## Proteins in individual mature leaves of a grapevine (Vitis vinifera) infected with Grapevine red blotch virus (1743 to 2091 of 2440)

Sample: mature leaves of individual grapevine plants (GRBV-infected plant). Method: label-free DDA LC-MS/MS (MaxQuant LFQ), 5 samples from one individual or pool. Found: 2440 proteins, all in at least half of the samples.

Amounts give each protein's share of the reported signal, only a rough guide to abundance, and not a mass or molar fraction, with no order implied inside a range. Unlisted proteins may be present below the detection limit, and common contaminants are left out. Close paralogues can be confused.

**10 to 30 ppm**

| gene | protein name |
| --- | --- |
| ADH2 | Uncharacterized protein |
| CCS | Uncharacterized protein |
| cul1 | Uncharacterized protein |
| FLS5 | Uncharacterized protein |
| ndhM | NAD(P)H-quinone oxidoreductase subunit M, chloroplastic |
| PLDdelta | Phospholipase D |
| rpl22 | 50S ribosomal protein L22, chloroplastic |
| SIP1 | Seed imbibition protein 1 |
| Trx | Thioredoxin h |
| VITISV_008490 | Reverse transcriptase domain-containing protein |
| VITISV_012544 | Glycosyltransferase |
| VITISV_013713 | Integrase catalytic domain-containing protein |
| VITISV_014339 | Uncoupling protein |
| VITISV_015453 | RuvB-like helicase |
| VITISV_016685 | Dienelactone hydrolase domain-containing protein |
| VITISV_018472 | Secretory carrier-associated membrane protein |
| VITISV_019335 | Kynurenine formamidase |
| VITISV_026358 | Molybdopterin biosynthesis protein CNX1 |
| VITISV_029913 | Protein cofactor assembly of complex C subunit B CCB1, chloroplastic |
| VITISV_032501 | EndoU domain-containing protein |
| VITISV_034657 | Thaumatin-like protein |
| VITISV_043788 | Splicing factor 3B subunit 3 |
| VIT_00s0227g00190 | HotDog ACOT-type domain-containing protein |
| VIT_00s0283g00030 | Calnexin-like 1 |
| VIT_00s0510g00050 | Peptidase A1 domain-containing protein |
| VIT_00s0586g00020 | Trafficking protein particle complex subunit 13 |
| VIT_00s0615g00030 | mannitol dehydrogenase |
| VIT_00s0868g00020 | Histone H2A |
| VIT_00s1206g00010 | Peptidase A1 domain-containing protein |
| VIT_01s0010g02760 | Urease |
| VIT_01s0011g06340 | IAA-alanine resistance protein 1 |
| VIT_01s0011g06540 | Transmembrane 9 superfamily member |
| VIT_01s0026g01430 | DUF569 domain-containing protein |
| VIT_01s0026g02680 | Photosynthetic NDH subunit of lumenal location 2, chloroplastic |
| VIT_01s0127g00270 | Signal recognition particle receptor subunit beta |
| VIT_01s0150g00280 | Uncharacterized protein |
| VIT_02s0025g00370 | 2-C-methyl-D-erythritol 2,4-cyclodiphosphate synthase domain-containing protein |
| VIT_02s0025g00640 | Reticulon-like protein |
| VIT_02s0025g02160 | ABC transporter domain-containing protein |
| VIT_02s0025g03380 | Short-chain dehydrogenase TIC 32, chloroplastic |
| VIT_02s0025g03430 | GMP synthase [glutamine-hydrolyzing] |
| VIT_02s0025g03540 | Tubulin beta chain |
| VIT_03s0017g01060 | Peptidylprolyl isomerase |
| VIT_03s0038g00010 | DEAD-box ATP-dependent RNA helicase 21 |
| VIT_03s0038g00140 | Glycosyltransferase 61 catalytic domain-containing protein |
| VIT_03s0038g01930 | Peptidyl-prolyl cis-trans isomerase |
| VIT_03s0038g04010 | Damage-control phosphatase ARMT1-like metal-binding domain-containing protein |
| VIT_03s0063g02060 | Phospholipase A-2-activating protein |
| VIT_03s0063g02410 | SWI/SNF complex subunit SWI3D |
| VIT_03s0088g00500 | Aminoacyl-transfer RNA synthetases class-II family profile domain-containing protein |
| VIT_04s0008g05650 | Vesicle-associated membrane protein 711 |
| VIT_04s0023g02920 | Protein FMP32, mitochondrial |
| VIT_04s0043g00570 | TOG domain-containing protein |
| VIT_04s0044g00110 | HMG box domain-containing protein |
| VIT_04s0044g01310 | NAD(P)H-quinone oxidoreductase subunit O, chloroplastic |
| VIT_04s0044g01480 | 3'(2'),5'-bisphosphate nucleotidase |
| VIT_05s0020g02800 | ATP-dependent (S)-NAD(P)H-hydrate dehydratase |
| VIT_05s0020g02990 | 40S ribosomal protein S16 |
| VIT_05s0020g04630 | RCK N-terminal domain-containing protein |
| VIT_05s0049g00010 | Cellulose synthase-like protein G2 |
| VIT_05s0094g00930 | HotDog ACOT-type domain-containing protein |
| VIT_05s0094g01160 | Enoyl reductase (ER) domain-containing protein |
| VIT_06s0004g02910 | RuvB-like helicase |
| VIT_06s0004g04280 | ADF-H domain-containing protein |
| VIT_06s0004g06920 | CBM20 domain-containing protein |
| VIT_06s0009g02550 | Protein groES |
| VIT_06s0061g00010 | Mg-protoporphyrin IX chelatase |
| VIT_06s0061g00450 | 4-coumarate--CoA ligase-like 7 |
| VIT_06s0061g00790 | Rieske domain-containing protein |
| VIT_06s0080g00160 | Protein suppressor of K(+) transport growth defect 1 |
| VIT_06s0080g00560 | N-carbamoylputrescine amidase |
| VIT_06s0080g01100 | Protein FAM210B, mitochondrial |
| VIT_06s0080g01230 | DnaJ protein-like |
| VIT_07s0005g04890 | Glutathione S-transferase |
| VIT_07s0031g01740 | ATP synthase 24 kDa subunit, mitochondrial |
| VIT_07s0031g02490 | Prenylcysteine lyase domain-containing protein |
| VIT_07s0104g00370 | Isoamylase 2, chloroplastic |
| VIT_07s0141g00310 | Phosphoribulokinase/uridine kinase domain-containing protein |
| VIT_08s0007g06400 | C3H1-type domain-containing protein |
| VIT_08s0007g06700 | Thioredoxin domain-containing protein |
| VIT_08s0007g07560 | glucan endo-1,3-beta-D-glucosidase |
| VIT_08s0032g00460 | Aminotransferase-like plant mobile domain-containing protein |
| VIT_08s0032g01150 | t-SNARE coiled-coil homology domain-containing protein |
| VIT_08s0040g01280 | UBA domain-containing protein |
| VIT_08s0058g00410 | Ferritin |
| VIT_08s0058g01450 | Protein kinase domain-containing protein |
| VIT_08s0105g00310 | Rhodanese domain-containing protein |
| VIT_08s0105g00440 | SelT-like protein |
| VIT_09s0002g01760 | RNA helicase |
| VIT_09s0002g02470 | Serine/threonine-protein phosphatase 2A 55 kDa regulatory subunit B |
| VIT_09s0002g02640 | 40S ribosomal protein S30 |
| VIT_09s0002g05790 | Serine-threonine kinase receptor-associated protein |
| VIT_09s0002g06040 | Monothiol glutaredoxin-S15, mitochondrial |
| VIT_09s0002g06390 | Peptide deformylase |
| VIT_09s0054g00370 | alpha-1,2-Mannosidase |
| VIT_09s0054g00720 | Uncharacterized protein |
| VIT_09s0054g01880 | Ubiquitin-like domain-containing protein |
| VIT_10s0003g00010 | S5 DRBM domain-containing protein |
| VIT_10s0116g00210 | Plant UBX domain-containing protein 4 |
| VIT_10s0116g01920 | Uncharacterized protein |
| VIT_11s0016g02650 | 60S ribosomal protein L31 |
| VIT_11s0016g02950 | Profilin |
| VIT_11s0016g03010 | glutamate carboxypeptidase II |
| VIT_11s0016g05480 | ENTH domain-containing protein |
| VIT_11s0037g00210 | Transmembrane 9 superfamily member |
| VIT_11s0065g00150 | Starch synthase, chloroplastic/amyloplastic |
| VIT_12s0028g00410 | PPM-type phosphatase domain-containing protein |
| VIT_12s0028g03490 | Dihydroorotase, mitochondrial |
| VIT_12s0034g01080 | 3-isopropylmalate dehydrogenase |
| VIT_12s0034g02230 | UDP-glucose:glycoprotein glucosyltransferase |
| VIT_12s0035g01150 | Uncharacterized protein |
| VIT_12s0059g02020 | glutamate formimidoyltransferase |
| VIT_12s0134g00460 | Ig-like domain-containing protein |
| VIT_13s0019g00810 | methionine--tRNA ligase |
| VIT_13s0019g04300 | 60S ribosomal protein L12 |
| VIT_13s0019g05290 | Acyl-CoA-binding domain-containing protein |
| VIT_13s0064g00650 | Protein TAB2-like, chloroplastic |
| VIT_13s0067g00210 | Import inner membrane translocase subunit |
| VIT_13s0175g00050 | SHSP domain-containing protein |
| VIT_14s0006g01790 | Beta-glucosidase 44 |
| VIT_14s0006g03060 | 30S ribosomal protein 3, chloroplastic |
| VIT_14s0036g00480 | Tyrosine--tRNA ligase |
| VIT_14s0060g01510 | Importin subunit alpha |
| VIT_14s0066g00180 | Ras-related protein RABB1b |
| VIT_14s0068g01940 | Protein transport protein Sec61 subunit gamma |
| VIT_14s0108g00940 | Starch synthase, chloroplastic/amyloplastic |
| VIT_14s0128g00030 | PsbP C-terminal domain-containing protein |
| VIT_15s0021g01430 | glycine--tRNA ligase |
| VIT_15s0021g01850 | Peptidylprolyl isomerase |
| VIT_15s0045g01310 | UMP-CMP kinase |
| VIT_15s0046g00300 | Exportin-2 |
| VIT_15s0046g03390 | RCK N-terminal domain-containing protein |
| VIT_15s0048g01750 | Fasciclin-like arabinogalactan protein 10 |
| VIT_16s0039g00300 | Uncharacterized protein |
| VIT_16s0039g02220 | Importin N-terminal domain-containing protein |
| VIT_16s0050g01110 | Polygalacturonase |
| VIT_16s0050g01430 | Protein SAR DEFICIENT 4 |
| VIT_16s0098g01270 | Vacuolar protein sorting-associated protein 26A |
| VIT_16s0115g00080 | 50S ribosomal protein L35 |
| VIT_17s0000g01170 | Thylakoid lumenal 17.9 kDa protein, chloroplastic |
| VIT_17s0000g01720 | Nucleolar protein 56 |
| VIT_17s0000g02550 | HMG-Y-related protein A |
| VIT_17s0000g10260 | ABC1 atypical kinase-like domain-containing protein |
| VIT_18s0001g03230 | N-acyl-L-amino-acid amidohydrolase |
| VIT_18s0001g04770 | SAP domain-containing protein |
| VIT_18s0001g04860 | Bifunctional aspartate aminotransferase and glutamate/aspartate-prephenate aminotransferase |
| VIT_18s0001g08010 | PB1 domain-containing protein |
| VIT_18s0001g08630 | DUF3054 domain-containing protein |
| VIT_18s0001g09220 | adenine phosphoribosyltransferase |
| VIT_18s0001g10590 | Protein TIC 22, chloroplastic |
| VIT_18s0001g14360 | Tubulin beta chain |
| VIT_18s0072g01000 | Dihydrolipoamide acetyltransferase component of pyruvate dehydrogenase complex |
| VIT_18s0122g00900 | Peptidylprolyl isomerase |
| VIT_18s0157g00200 | Dehydrogenase/reductase SDR family member 12 |
| VIT_19s0014g00170 | Peptide-methionine (R)-S-oxide reductase |
| VIT_19s0014g01460 | UBC core domain-containing protein |
| VIT_19s0015g00700 | GOLD domain-containing protein |
| VIT_19s0085g00600 | Glyceraldehyde-3-phosphate dehydrogenase |
| VIT_19s0085g01130 | THAP4-like heme-binding domain-containing protein |
| VIT_19s0085g01190 | ABC transporter D family member 2, chloroplastic |

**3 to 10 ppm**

| gene | description |
| --- | --- |
| GATA | Glutamyl-tRNA(Gln) amidotransferase subunit A, chloroplastic/mitochondrial |
| I2E7N9 | Carotenoid cleavage dioxygenase 1 |
| LBCY2 | lycopene beta-cyclase |
| nad9 | NADH dehydrogenase subunit 9 |
| PDS1 | Uncharacterized protein |
| rpl23-A | Large ribosomal subunit protein uL23cz/uL23cy |
| VITISV_001775 | methylcrotonoyl-CoA carboxylase |
| VITISV_002664 | RRM domain-containing protein |
| VITISV_003752 | FAD-binding PCMH-type domain-containing protein |
| VITISV_004660 | Uncharacterized protein |
| VITISV_005303 | Protein plant cadmium resistance 2 |
| VITISV_008657 | Uncharacterized protein |
| VITISV_010074 | NADH dehydrogenase [ubiquinone] 1 alpha subcomplex assembly factor 3 |
| VITISV_013255 | Translation factor GUF1 homolog, chloroplastic |
| VITISV_014971 | EF-hand domain-containing protein |
| VITISV_015015 | Jasmonic acid-amido synthetase JAR1-like |
| VITISV_015143 | Uncharacterized protein |
| VITISV_021939 | 26S proteasome non-ATPase regulatory subunit 1 homolog |
| VITISV_023045 | RRM domain-containing protein |
| VITISV_028551 | 5-methyltetrahydropteroyltriglutamate--homocysteine S-methyltransferase |
| VITISV_029831 | Amidase domain-containing protein |
| VITISV_032133 | SEC1 family transport protein SLY1 |
| VITISV_033223 | Stress-related protein |
| VITISV_033907 | GS catalytic domain-containing protein |
| VITISV_034305 | AT-hook motif nuclear-localized protein |
| VITISV_034773 | isoleucine--tRNA ligase |
| VITISV_036142 | leucine--tRNA ligase |
| VITISV_036765 | glutamine--tRNA ligase |
| VITISV_037152 | Disease resistance RPP13-like protein 1 |
| VITISV_037734 | RRM domain-containing protein |
| VITISV_038204 | Integrase catalytic domain-containing protein |
| VITISV_039692 | Importin N-terminal domain-containing protein |
| VITISV_041184 | Heat shock cognate 70 kDa protein |
| VITISV_043977 | Cytochrome b561 and DOMON domain-containing protein |
| VIT_00s0231g00070 | Cytochrome b561 and DOMON domain-containing protein |
| VIT_00s0274g00090 | NAD(P)H dehydrogenase (quinone) |
| VIT_00s0357g00020 | 3-hydroxyacyl-[acyl-carrier-protein] dehydratase |
| VIT_00s0429g00040 | Peptidase A1 domain-containing protein |
| VIT_01s0010g02670 | 3-oxoacyl-[acyl-carrier-protein] reductase |
| VIT_01s0010g03380 | 60S ribosomal protein L17-2 |
| VIT_01s0010g03600 | REF/SRPP-like protein |
| VIT_01s0011g01520 | 2,4-dienoyl-CoA reductase [(3E)-enoyl-CoA-producing] |
| VIT_01s0011g05280 | Transmembrane protein 214-A |
| VIT_01s0011g05300 | Uncharacterized protein |
| VIT_01s0011g05650 | Fe2OG dioxygenase domain-containing protein |
| VIT_01s0137g00180 | Very-long-chain 3-oxoacyl-CoA reductase 1 |
| VIT_02s0012g01380 | Uncharacterized protein |
| VIT_02s0025g01180 | Mitochondrial adenine nucleotide transporter ADNT1 |
| VIT_02s0025g02550 | AB hydrolase-1 domain-containing protein |
| VIT_02s0025g03620 | glutathione transferase |
| VIT_02s0025g03660 | Uncharacterized protein |
| VIT_02s0025g03680 | Tubulin beta chain |
| VIT_02s0025g04640 | MINDY deubiquitinase domain-containing protein |
| VIT_02s0087g00690 | AP-4 complex subunit epsilon |
| VIT_02s0154g00140 | beta-ketoacyl-[acyl-carrier-protein] synthase III |
| VIT_03s0038g02500 | SKP1-like protein |
| VIT_03s0038g04510 | AAA+ ATPase domain-containing protein |
| VIT_03s0088g01170 | Proline iminopeptidase |
| VIT_03s0097g00510 | Oligopeptide transporter 4 |
| VIT_03s0110g00350 | Tetraketide alpha-pyrone reductase 1 |
| VIT_03s0180g00280 | Glycosyltransferase |
| VIT_04s0008g03800 | La protein 1 |
| VIT_04s0008g07320 | protein-serine/threonine phosphatase |
| VIT_04s0023g00370 | C3H1-type domain-containing protein |
| VIT_04s0023g01320 | NAD(P)H dehydrogenase (quinone) |
| VIT_04s0023g01540 | Acidic leucine-rich nuclear phosphoprotein 32-related protein |
| VIT_04s0023g02690 | Beta-galactosidase |
| VIT_04s0043g00600 | Stalled ribosome sensor GCN1-like N-terminal domain-containing protein |
| VIT_05s0020g02610 | CNNM transmembrane domain-containing protein |
| VIT_05s0020g03080 | Long-chain-fatty-acid--CoA ligase |
| VIT_05s0020g03460 | XS domain-containing protein |
| VIT_05s0020g04210 | sulfate adenylyltransferase |
| VIT_05s0020g05060 | Cellulose synthase-like protein G2 |
| VIT_05s0062g00640 | Glycosyltransferase |
| VIT_05s0102g00730 | Protein YIF1B |
| VIT_06s0004g01880 | Bacterial surface antigen (D15) domain-containing protein |
| VIT_06s0004g02660 | Exosome complex component RRP41-like |
| VIT_06s0004g03100 | MLO-like protein |
| VIT_06s0004g03970 | E3 UFM1-protein ligase 1-like |
| VIT_06s0004g04200 | Ras-related protein RABE1c |
| VIT_06s0004g05030 | AAA+ ATPase domain-containing protein |
| VIT_06s0004g05960 | Maternal effect embryo arrest 59 |
| VIT_06s0004g07100 | S1 motif domain-containing protein |
| VIT_06s0061g01530 | acid phosphatase |
| VIT_06s0080g00880 | Nicalin |
| VIT_07s0005g00260 | ABC-type xenobiotic transporter |
| VIT_07s0005g01770 | RNA helicase |
| VIT_07s0005g02820 | Peptidase C1A papain C-terminal domain-containing protein |
| VIT_07s0031g00200 | CBS domain-containing protein |
| VIT_07s0031g01480 | Protein heat intolerant 4 |
| VIT_07s0031g02090 | SH3 domain-containing protein |
| VIT_07s0031g02220 | Uncharacterized protein |
| VIT_07s0031g03150 | Enoyl reductase (ER) domain-containing protein |
| VIT_07s0104g00160 | Small nuclear ribonucleoprotein Sm D1 |
| VIT_07s0129g00990 | Protein kinase domain-containing protein |
| VIT_07s0130g00170 | Cleft lip and palate transmembrane protein 1-like |
| VIT_07s0130g00420 | Uncharacterized protein |
| VIT_07s0151g00200 | Enoyl reductase (ER) domain-containing protein |
| VIT_08s0007g00460 | RNB domain-containing protein |
| VIT_08s0007g01640 | Carbohydrate kinase PfkB domain-containing protein |
| VIT_08s0007g06710 | Activator of 90 kDa heat shock protein ATPase-like 1 |
| VIT_08s0032g00600 | ubiquitinyl hydrolase 1 |
| VIT_08s0032g00690 | D-lactate dehydrogenase (cytochrome) |
| VIT_08s0040g01470 | Glycosyltransferase |
| VIT_08s0040g02200 | Peroxidase |
| VIT_08s0056g00690 | UBP1-associated protein 2A |
| VIT_08s0056g01270 | Peptidase M50 domain-containing protein |
| VIT_09s0002g00390 | Translation initiation factor eIF2B subunit alpha |
| VIT_09s0002g01560 | LsmAD domain-containing protein |
| VIT_09s0002g02070 | Protein FLX-like 3 |
| VIT_09s0002g02240 | Chaperonin CPN60-like 2, mitochondrial |
| VIT_09s0002g05620 | RING-type E3 ubiquitin transferase |
| VIT_09s0018g01870 | D-3-phosphoglycerate dehydrogenase |
| VIT_09s0054g00010 | 60S ribosomal protein L7-4 |
| VIT_10s0003g00670 | Apoptosis inhibitor 5-like protein API5 |
| VIT_10s0003g01680 | alpha,alpha-trehalose-phosphate synthase (UDP-forming) |
| VIT_10s0003g02610 | Uncharacterized protein |
| VIT_10s0042g00140 | Dihydroorotate dehydrogenase (quinone), mitochondrial |
| VIT_10s0116g00390 | Pyruvate, phosphate dikinase regulatory protein, chloroplastic |
| VIT_11s0016g01720 | threonine synthase |
| VIT_11s0016g04270 | AB hydrolase-1 domain-containing protein |
| VIT_11s0016g04320 | Nudix hydrolase domain-containing protein |
| VIT_11s0016g05580 | MBD domain-containing protein |
| VIT_11s0037g00740 | Carboxypeptidase |
| VIT_11s0037g00930 | GDP-L-fucose synthase |
| VIT_11s0052g00620 | Plasma membrane ATPase |
| VIT_11s0052g00880 | NADPH--cytochrome P450 reductase |
| VIT_11s0052g01090 | 4-coumarate--CoA ligase |
| VIT_11s0149g00030 | Transmembrane 9 superfamily member |
| VIT_12s0034g01370 | Protein RETICULATA-related 1, chloroplastic |
| VIT_12s0034g01870 | Cupin type-1 domain-containing protein |
| VIT_12s0055g00480 | Amine oxidase domain-containing protein |
| VIT_12s0057g00880 | Transcription initiation factor TFIID subunit 15b |
| VIT_12s0057g01080 | Nitrile-specifier protein 5 |
| VIT_12s0121g00230 | Fibronectin type III-like domain-containing protein |
| VIT_12s0142g00190 | Uncharacterized protein |
| VIT_12s0142g00670 | RNA helicase |
| VIT_12s0178g00200 | Actin-101 |
| VIT_13s0019g00040 | Beta-hexosaminidase |
| VIT_13s0019g04770 | Exocyst complex component Sec8 |
| VIT_13s0064g00850 | Ribosomal protein eL8/eL30/eS12/Gadd45 domain-containing protein |
| VIT_13s0064g01350 | Clustered mitochondria protein homolog |
| VIT_13s0067g02560 | GATA-type transcription activator N-terminal domain-containing protein |
| VIT_13s0084g00620 | Peptidyl-prolyl cis-trans isomerase |
| VIT_14s0006g01020 | RRM domain-containing protein |
| VIT_14s0006g01880 | ATP-dependent Clp protease proteolytic subunit |
| VIT_14s0030g01650 | Myelin-associated oligodendrocyte basic protein |
| VIT_14s0068g01960 | Acetolactate synthase |
| VIT_14s0081g00700 | Peptidyl-prolyl cis-trans isomerase |
| VIT_14s0083g00300 | Transmembrane protein 33-like |
| VIT_14s0083g00460 | tryptophan synthase |
| VIT_14s0108g00440 | Tubulin alpha chain |
| VIT_14s0108g01110 | plant cystathionine gamma-synthase |
| VIT_14s0108g01290 | Uncharacterized protein |
| VIT_14s0128g00380 | Protein YIPF |
| VIT_15s0021g02260 | Plastid lipid-associated protein/fibrillin conserved domain-containing protein |
| VIT_15s0021g02450 | Elongation factor G, mitochondrial |
| VIT_15s0021g02520 | Uncharacterized protein |
| VIT_15s0024g00700 | Lysine--tRNA ligase |
| VIT_15s0046g03200 | RNA helicase |
| VIT_15s0048g00800 | SEC7 domain-containing protein |
| VIT_15s0048g01100 | ATPase ASNA1 homolog |
| VIT_15s0048g02190 | Plastid lipid-associated protein/fibrillin conserved domain-containing protein |
| VIT_16s0039g01610 | V-type proton ATPase subunit H |
| VIT_16s0098g01180 | NADP-dependent oxidoreductase domain-containing protein |
| VIT_17s0000g00280 | Uncharacterized protein |
| VIT_17s0000g01550 | AAA+ ATPase domain-containing protein |
| VIT_17s0000g01780 | Mitochondrial pyruvate carrier |
| VIT_17s0000g05850 | ABC transporter domain-containing protein |
| VIT_17s0000g09110 | 60S ribosomal protein L27a-3 |
| VIT_17s0000g09700 | Protein SIEVE ELEMENT OCCLUSION B |
| VIT_17s0053g00760 | RRM domain-containing protein |
| VIT_17s0119g00350 | 3,4-dihydroxy-2-butanone kinase |
| VIT_18s0001g03580 | Ubiquitin-fold modifier 1 |
| VIT_18s0001g07100 | NAD(P)H-hydrate epimerase |
| VIT_18s0001g07130 | GEM-like 1 |
| VIT_18s0001g13750 | RCC1-like domain-containing protein |
| VIT_18s0089g01230 | fructokinase |
| VIT_18s0122g01190 | Uncharacterized protein |
| VIT_18s0166g00180 | Glycine-rich RNA-binding protein RZ1A |
| VIT_19s0014g02370 | 3-hydroxybutyryl-CoA dehydrogenase |
| VIT_19s0015g01010 | Farnesyl diphosphate synthase |
| VIT_19s0027g00380 | Renalase |
| VIT_19s0085g01000 | RING-type domain-containing protein |
| VIT_19s0090g00280 | RRM domain-containing protein |
| VIT_19s0090g00410 | Uncharacterized protein |
| VIT_19s0090g00910 | Pyridoxal phosphate homeostasis protein |
| VIT_19s0090g01820 | DUF21 domain-containing protein, chloroplastic |
| VIT_19s0093g00150 | glutathione transferase |